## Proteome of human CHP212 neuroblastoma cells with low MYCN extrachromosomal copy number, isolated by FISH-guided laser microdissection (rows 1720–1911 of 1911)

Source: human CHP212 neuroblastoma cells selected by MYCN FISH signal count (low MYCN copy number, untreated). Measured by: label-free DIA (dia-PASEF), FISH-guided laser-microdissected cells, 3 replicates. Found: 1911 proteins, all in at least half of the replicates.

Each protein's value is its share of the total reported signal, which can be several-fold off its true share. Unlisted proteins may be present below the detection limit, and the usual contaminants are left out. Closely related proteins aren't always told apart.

  HECTD3 – E3 ubiquitin-protein ligase HECTD3 [Q5T447]; 60 ppm
  GNAS – Guanine nucleotide-binding protein G(s) subunit alpha isoforms XLas [Q5JWF2]; 60 ppm
  EXOSC7 – Exosome complex component RRP42 [Q15024]; 60 ppm
  CPOX – Oxygen-dependent coproporphyrinogen-III oxidase, mitochondrial [P36551]; 60 ppm
  WDR89 – WD repeat-containing protein 89 [Q96FK6]; 60 ppm, seen in 2 of 3
  TBCB – Tubulin-folding cofactor B [Q99426]; 59 ppm
  NT5DC2 – 5'-nucleotidase domain-containing protein 2 [Q9H857]; 59 ppm, seen in 2 of 3
  YTHDC2 – 3'-5' RNA helicase YTHDC2 [Q9H6S0]; 59 ppm
  SPNS1 – Protein spinster homolog 1 [Q9H2V7]; 59 ppm
  ACSL1 – Long-chain-fatty-acid--CoA ligase 1 [P33121]; 58 ppm
  DNAJA1 – DnaJ homolog subfamily A member 1 [P31689]; 58 ppm
  MCCC1 – Methylcrotonoyl-CoA carboxylase subunit alpha, mitochondrial [Q96RQ3]; 58 ppm, seen in 2 of 3
  MAP4 – Microtubule-associated protein 4 [P27816]; 58 ppm
  CC2D1A – Coiled-coil and C2 domain-containing protein 1A [Q6P1N0]; 58 ppm
  CEMIP2 – Cell surface hyaluronidase CEMIP2 [Q9UHN6]; 58 ppm
  CLU – Clusterin [P10909]; 58 ppm, seen in 2 of 3
  RBM15B – Putative RNA-binding protein 15B [Q8NDT2]; 58 ppm
  STXBP4 – Syntaxin-binding protein 4 [Q6ZWJ1]; 57 ppm
  PLIN3 – Perilipin-3 [O60664]; 57 ppm
  TMX2 – Thioredoxin-related transmembrane protein 2 [Q9Y320]; 57 ppm
  U2AF2 – Splicing factor U2AF 65 kDa subunit [P26368]; 57 ppm, seen in 2 of 3
  ATP5F1C – ATP synthase F(1) complex subunit gamma, mitochondrial [P36542]; 57 ppm
  SLC25A1 – Tricarboxylate transport protein, mitochondrial [P53007]; 57 ppm, seen in 2 of 3
  EDC3 – Enhancer of mRNA-decapping protein 3 [Q96F86]; 57 ppm
  FKBP15 – FK506-binding protein 15 [Q5T1M5]; 57 ppm, seen in 2 of 3
  PRRC1 – Protein PRRC1 [Q96M27]; 56 ppm
  HSPA4L – Heat shock 70 kDa protein 4L [O95757]; 56 ppm
  MEST – Mesoderm-specific transcript homolog protein [Q5EB52]; 56 ppm
  ARID1A – AT-rich interactive domain-containing protein 1A [O14497]; 55 ppm
  PAM – Peptidyl-glycine alpha-amidating monooxygenase [P19021]; 55 ppm
  ARMC6 – Armadillo repeat-containing protein 6 [Q6NXE6]; 55 ppm
  MON2 – Protein MON2 homolog [Q7Z3U7]; 55 ppm
  PCYT2 – Ethanolamine-phosphate cytidylyltransferase [Q99447]; 55 ppm, seen in 2 of 3
  LNPEP – Leucyl-cystinyl aminopeptidase [Q9UIQ6]; 54 ppm
  PPP4R1 – Serine/threonine-protein phosphatase 4 regulatory subunit 1 [Q8TF05]; 54 ppm, seen in 2 of 3
  ARIH1 – E3 ubiquitin-protein ligase ARIH1 [Q9Y4X5]; 54 ppm
  DSG2 – Desmoglein-2 [Q14126]; 54 ppm
  EIF4H – Eukaryotic translation initiation factor 4H [Q15056]; 54 ppm, seen in 2 of 3
  GPAA1 – GPI-anchor transamidase component GPAA1 [O43292]; 54 ppm
  TOLLIP – Toll-interacting protein [Q9H0E2]; 54 ppm
  BAX – Apoptosis regulator BAX [Q07812]; 53 ppm
  RANBP9 – Ran-binding protein 9 [Q96S59]; 53 ppm, seen in 2 of 3
  EFL1 – Elongation factor-like GTPase 1 [Q7Z2Z2]; 53 ppm
  PCCB – Propionyl-CoA carboxylase beta chain, mitochondrial [P05166]; 53 ppm, seen in 2 of 3
  CYB5B – Cytochrome b5 type B [O43169]; 53 ppm
  DDX55 – ATP-dependent RNA helicase DDX55 [Q8NHQ9]; 53 ppm
  TMPPE – Transmembrane protein with metallophosphoesterase domain [Q6ZT21]; 53 ppm, seen in 2 of 3
  NIPSNAP1 – Protein NipSnap homolog 1 [Q9BPW8]; 53 ppm
  HERC1 – Probable E3 ubiquitin-protein ligase HERC1 [Q15751]; 53 ppm, seen in 2 of 3
  ATM – Serine-protein kinase ATM [Q13315]; 53 ppm
  ARFGAP2 – ADP-ribosylation factor GTPase-activating protein 2 [Q8N6H7]; 53 ppm
  PCBD1 – Pterin-4-alpha-carbinolamine dehydratase [P61457]; 53 ppm
  NIFK – MKI67 FHA domain-interacting nucleolar phosphoprotein [Q9BYG3]; 53 ppm
  OSGEP – tRNA N6-adenosine threonylcarbamoyltransferase [Q9NPF4]; 52 ppm
  PALS2 – Protein PALS2 [Q9NZW5]; 52 ppm, seen in 2 of 3
  PDZRN3 – E3 ubiquitin-protein ligase PDZRN3 [Q9UPQ7]; 52 ppm, seen in 2 of 3
  PRPF39 – Pre-mRNA-processing factor 39 [Q86UA1]; 52 ppm
  RNASE7 – Ribonuclease 7 [Q9H1E1]; 52 ppm, seen in 2 of 3
  SUCLA2 – Succinate--CoA ligase [ADP-forming] subunit beta, mitochondrial [Q9P2R7]; 52 ppm, seen in 2 of 3
  GSTO1 – Glutathione S-transferase omega-1 [P78417]; 52 ppm, seen in 2 of 3
  CAMK2D – Calcium/calmodulin-dependent protein kinase type II subunit delta [Q13557]; 52 ppm, seen in 2 of 3
  NACA – Nascent polypeptide-associated complex subunit alpha, muscle-specific form [E9PAV3]; 52 ppm
  SNW1 – SNW domain-containing protein 1 [Q13573]; 51 ppm, seen in 2 of 3
  TTC28 – Tetratricopeptide repeat protein 28 [Q96AY4]; 51 ppm, seen in 2 of 3
  GOLGA3 – Golgin subfamily A member 3 [Q08378]; 51 ppm
  ENGASE – Cytosolic endo-beta-N-acetylglucosaminidase [Q8NFI3]; 51 ppm
  SMC6 – Structural maintenance of chromosomes protein 6 [Q96SB8]; 51 ppm
  PSMD11 – 26S proteasome non-ATPase regulatory subunit 11 [O00231]; 51 ppm
  MPST – 3-mercaptopyruvate sulfurtransferase [P25325]; 50 ppm
  UQCRFS1 – Cytochrome b-c1 complex subunit Rieske, mitochondrial [P47985]; 50 ppm, seen in 2 of 3
  RELCH – RAB11-binding protein RELCH [Q9P260]; 50 ppm
  NAGLU – Alpha-N-acetylglucosaminidase [P54802]; 50 ppm
  USP9X – Ubiquitin carboxyl-terminal hydrolase 9X [Q93008]; 50 ppm
  TASOR – Protein TASOR [Q9UK61]; 49 ppm, seen in 2 of 3
  PSMD13 – 26S proteasome non-ATPase regulatory subunit 13 [Q9UNM6]; 49 ppm, seen in 2 of 3
  ATG3 – Ubiquitin-like-conjugating enzyme ATG3 [Q9NT62]; 49 ppm
  ERAP1 – Endoplasmic reticulum aminopeptidase 1 [Q9NZ08]; 49 ppm, seen in 2 of 3
  HERC4 – Probable E3 ubiquitin-protein ligase HERC4 [Q5GLZ8]; 49 ppm
  PXDN – Peroxidasin homolog [Q92626]; 49 ppm
  STOML2 – Stomatin-like protein 2, mitochondrial [Q9UJZ1]; 49 ppm, seen in 2 of 3
  CUL5 – Cullin-5 [Q93034]; 49 ppm, seen in 2 of 3
  SLC25A10 – Mitochondrial dicarboxylate carrier [Q9UBX3]; 48 ppm, seen in 2 of 3
  RAP1B/RAP1A – Ras-related protein Rap-1b [P61224]; 48 ppm, seen in 2 of 3
  NUP54 – Nucleoporin p54 [Q7Z3B4]; 48 ppm
  LTA4H – Leukotriene A-4 hydrolase [P09960]; 48 ppm
  AP2A1 – AP-2 complex subunit alpha-1 [O95782]; 48 ppm, seen in 2 of 3
  SEH1L – Nucleoporin SEH1 [Q96EE3]; 48 ppm
  CUL2 – Cullin-2 [Q13617]; 47 ppm
  SPART – Spartin [Q8N0X7]; 47 ppm, seen in 2 of 3
  EDEM3 – ER degradation-enhancing alpha-mannosidase-like protein 3 [Q9BZQ6]; 47 ppm
  NFKB2 – Nuclear factor NF-kappa-B p100 subunit [Q00653]; 46 ppm, seen in 2 of 3
  UBE2K – Ubiquitin-conjugating enzyme E2 K [P61086]; 46 ppm
  SLC25A46 – Mitochondrial outer membrane protein SLC25A46 [Q96AG3]; 46 ppm
  NIBAN1 – Protein Niban 1 [Q9BZQ8]; 46 ppm, seen in 2 of 3
  OAT – Ornithine aminotransferase, mitochondrial [P04181]; 46 ppm, seen in 2 of 3
  TRIP13 – Pachytene checkpoint protein 2 homolog [Q15645]; 46 ppm, seen in 2 of 3
  NCAPD3 – Condensin-2 complex subunit D3 [P42695]; 45 ppm
  DBNL – Drebrin-like protein [Q9UJU6]; 45 ppm
  CDK2 – Cyclin-dependent kinase 2 [P24941]; 45 ppm, seen in 2 of 3
  TIMM50 – Mitochondrial import inner membrane translocase subunit TIM50 [Q3ZCQ8]; 45 ppm
  DPP8 – Dipeptidyl peptidase 8 [Q6V1X1]; 45 ppm
  HLTF – Helicase-like transcription factor [Q14527]; 45 ppm
  TMF1 – TATA element modulatory factor [P82094]; 45 ppm
  DUS3L – tRNA-dihydrouridine(47) synthase [NAD(P)(+)]-like [Q96G46]; 44 ppm, seen in 2 of 3
  PLBD1 – Phospholipase B-like 1 [Q6P4A8]; 44 ppm, seen in 2 of 3
  RPRD1B – Regulation of nuclear pre-mRNA domain-containing protein 1B [Q9NQG5]; 44 ppm, seen in 2 of 3
  P4HA2 – Prolyl 4-hydroxylase subunit alpha-2 [O15460]; 43 ppm, seen in 2 of 3
  CSTF2/CSTF2T – Cleavage stimulation factor subunit 2 [P33240]; 43 ppm, seen in 2 of 3
  BRIP1 – Fanconi anemia group J protein [Q9BX63]; 43 ppm
  DHX40 – Probable ATP-dependent RNA helicase DHX40 [Q8IX18]; 43 ppm
  HAX1 – HCLS1-associated protein X-1 [O00165]; 43 ppm, seen in 2 of 3
  DAZAP1 – DAZ-associated protein 1 [Q96EP5]; 42 ppm, seen in 2 of 3
  P3H1 – Prolyl 3-hydroxylase 1 [Q32P28]; 42 ppm, seen in 2 of 3
  STK4 – Serine/threonine-protein kinase 4 [Q13043]; 42 ppm
  UBXN7 – UBX domain-containing protein 7 [O94888]; 42 ppm, seen in 2 of 3
  LCMT2 – tRNA wybutosine-synthesizing protein 4 [O60294]; 42 ppm
  ANO6 – Anoctamin-6 [Q4KMQ2]; 42 ppm
  RPL29 – Large ribosomal subunit protein eL29 [P47914]; 42 ppm, seen in 2 of 3
  NACC1 – Nucleus accumbens-associated protein 1 [Q96RE7]; 42 ppm, seen in 2 of 3
  PANK4 – 4'-phosphopantetheine phosphatase [Q9NVE7]; 41 ppm, seen in 2 of 3
  MTA1 – Metastasis-associated protein MTA1 [Q13330]; 41 ppm, seen in 2 of 3
  CARS2 – Probable cysteine--tRNA ligase, mitochondrial [Q9HA77]; 41 ppm, seen in 2 of 3
  PKP1 – Plakophilin-1 [Q13835]; 41 ppm, seen in 2 of 3
  TUBB4A – Tubulin beta-4A chain [P04350]; 40 ppm
  DEGS1 – Sphingolipid delta(4)-desaturase DES1 [O15121]; 40 ppm, seen in 2 of 3
  ERAL1 – GTPase Era, mitochondrial [O75616]; 39 ppm, seen in 2 of 3
  RNF20 – E3 ubiquitin-protein ligase BRE1A [Q5VTR2]; 39 ppm
  PTPRK – Receptor-type tyrosine-protein phosphatase kappa [Q15262]; 39 ppm
  HEATR6 – HEAT repeat-containing protein 6 [Q6AI08]; 39 ppm
  ACOT9 – Acyl-coenzyme A thioesterase 9, mitochondrial [Q9Y305]; 39 ppm, seen in 2 of 3
  IVD – Isovaleryl-CoA dehydrogenase, mitochondrial [P26440]; 39 ppm, seen in 2 of 3
  ALCAM – CD166 antigen [Q13740]; 39 ppm
  PPP1CB – Serine/threonine-protein phosphatase PP1-beta catalytic subunit [P62140]; 39 ppm, seen in 2 of 3
  GMPPB – Mannose-1-phosphate guanylyltransferase catalytic subunit beta [Q9Y5P6]; 39 ppm, seen in 2 of 3
  TYMS – Thymidylate synthase [P04818]; 38 ppm, seen in 2 of 3
  TRNT1 – CCA tRNA nucleotidyltransferase 1, mitochondrial [Q96Q11]; 38 ppm, seen in 2 of 3
  OTULIN – Ubiquitin thioesterase otulin [Q96BN8]; 37 ppm, seen in 2 of 3
  EPHA7 – Ephrin type-A receptor 7 [Q15375]; 36 ppm, seen in 2 of 3
  POLG – DNA polymerase subunit gamma-1 [P54098]; 36 ppm, seen in 2 of 3
  KIF22 – Kinesin-like protein KIF22 [Q14807]; 36 ppm
  TBCE – Tubulin-specific chaperone E [Q15813]; 36 ppm, seen in 2 of 3
  UHRF2 – E3 ubiquitin-protein ligase UHRF2 [Q96PU4]; 36 ppm, seen in 2 of 3
  MGA – MAX gene-associated protein [Q8IWI9]; 35 ppm, seen in 2 of 3
  ACADM – Medium-chain specific acyl-CoA dehydrogenase, mitochondrial [P11310]; 35 ppm, seen in 2 of 3
  TSG101 – Tumor susceptibility gene 101 protein [Q99816]; 35 ppm, seen in 2 of 3
  POLD2 – DNA polymerase delta subunit 2 [P49005]; 35 ppm, seen in 2 of 3
  ADSL – Adenylosuccinate lyase [P30566]; 35 ppm, seen in 2 of 3
  ATP5PO – ATP synthase peripheral stalk subunit OSCP, mitochondrial [P48047]; 35 ppm, seen in 2 of 3
  CASKIN2 – Caskin-2 [Q8WXE0]; 35 ppm, seen in 2 of 3
  IPO8 – Importin-8 [O15397]; 33 ppm, seen in 2 of 3
  RFC2 – Replication factor C subunit 2 [P35250]; 33 ppm
  MMS19 – MMS19 nucleotide excision repair protein homolog [Q96T76]; 33 ppm, seen in 2 of 3
  NEDD4 – E3 ubiquitin-protein ligase NEDD4 [P46934]; 33 ppm, seen in 2 of 3
  NDUFA10 – NADH dehydrogenase [ubiquinone] 1 alpha subcomplex subunit 10, mitochondrial [O95299]; 32 ppm, seen in 2 of 3
  PRKACA – cAMP-dependent protein kinase catalytic subunit alpha [P17612]; 32 ppm
  DLST – Dihydrolipoyllysine-residue succinyltransferase component of 2-oxoglutarate dehydrogenase complex, mitochondrial [P36957]; 32 ppm, seen in 2 of 3
  ZBTB11 – Zinc finger and BTB domain-containing protein 11 [O95625]; 32 ppm, seen in 2 of 3
  ATP1B3 – Sodium/potassium-transporting ATPase subunit beta-3 [P54709]; 31 ppm, seen in 2 of 3
  MARS2 – Methionine--tRNA ligase, mitochondrial [Q96GW9]; 31 ppm, seen in 2 of 3
  PBDC1 – Protein PBDC1 [Q9BVG4]; 31 ppm, seen in 2 of 3
  PPP6R2 – Serine/threonine-protein phosphatase 6 regulatory subunit 2 [O75170]; 31 ppm, seen in 2 of 3
  PSME4 – Proteasome activator complex subunit 4 [Q14997]; 31 ppm, seen in 2 of 3
  ANAPC7 – Anaphase-promoting complex subunit 7 [Q9UJX3]; 31 ppm, seen in 2 of 3
  GOLGA7 – Golgin subfamily A member 7 [Q7Z5G4]; 30 ppm
  ANLN – Anillin [Q9NQW6]; 30 ppm, seen in 2 of 3
  PIGS – GPI-anchor transamidase component PIGS [Q96S52]; 30 ppm
  ECH1 – Delta(3,5)-Delta(2,4)-dienoyl-CoA isomerase, mitochondrial [Q13011]; 30 ppm, seen in 2 of 3
  NUP188 – Nucleoporin NUP188 [Q5SRE5]; 29 ppm, seen in 2 of 3
  NUP85 – Nuclear pore complex protein Nup85 [Q9BW27]; 29 ppm, seen in 2 of 3
  CHTF18 – Chromosome transmission fidelity protein 18 homolog [Q8WVB6]; 28 ppm, seen in 2 of 3
  LASP1 – LIM and SH3 domain protein 1 [Q14847]; 27 ppm, seen in 2 of 3
  RNF31 – E3 ubiquitin-protein ligase RNF31 [Q96EP0]; 27 ppm, seen in 2 of 3
  MGAT1 – Alpha-1,3-mannosyl-glycoprotein 2-beta-N-acetylglucosaminyltransferase [P26572]; 27 ppm, seen in 2 of 3
  MAP2K2 – Dual specificity mitogen-activated protein kinase kinase 2 [P36507]; 26 ppm, seen in 2 of 3
  PPME1 – Protein phosphatase methylesterase 1 [Q9Y570]; 25 ppm, seen in 2 of 3
  PLXNA1 – Plexin-A1 [Q9UIW2]; 25 ppm, seen in 2 of 3
  PDCD6 – Programmed cell death protein 6 [O75340]; 25 ppm, seen in 2 of 3
  XYLT2 – Xylosyltransferase 2 [Q9H1B5]; 24 ppm, seen in 2 of 3
  MED12 – Mediator of RNA polymerase II transcription subunit 12 [Q93074]; 24 ppm, seen in 2 of 3
  SPATS2 – Spermatogenesis-associated serine-rich protein 2 [Q86XZ4]; 23 ppm, seen in 2 of 3
  GEMIN4 – Gem-associated protein 4 [P57678]; 22 ppm, seen in 2 of 3
  KIFC1 – Kinesin-like protein KIFC1 [Q9BW19]; 22 ppm, seen in 2 of 3
  PIP4K2B – Phosphatidylinositol 5-phosphate 4-kinase type-2 beta [P78356]; 22 ppm, seen in 2 of 3
  P4HA1 – Prolyl 4-hydroxylase subunit alpha-1 [P13674]; 22 ppm, seen in 2 of 3
  FNDC3A – Fibronectin type-III domain-containing protein 3A [Q9Y2H6]; 21 ppm, seen in 2 of 3
  ACAD8 – Isobutyryl-CoA dehydrogenase, mitochondrial [Q9UKU7]; 21 ppm, seen in 2 of 3
  RPP30 – Ribonuclease P protein subunit p30 [P78346]; 20 ppm, seen in 2 of 3
  WDR41 – WD repeat-containing protein 41 [Q9HAD4]; 19 ppm, seen in 2 of 3
  CENPB – Major centromere autoantigen B [P07199]; 18 ppm, seen in 2 of 3
  CDC42 – Cell division control protein 42 homolog [P60953]; 17 ppm, seen in 2 of 3
  S100A16 – Protein S100-A16 [Q96FQ6]; 17 ppm, seen in 2 of 3
  TOR1A – Torsin-1A [O14656]; 16 ppm, seen in 2 of 3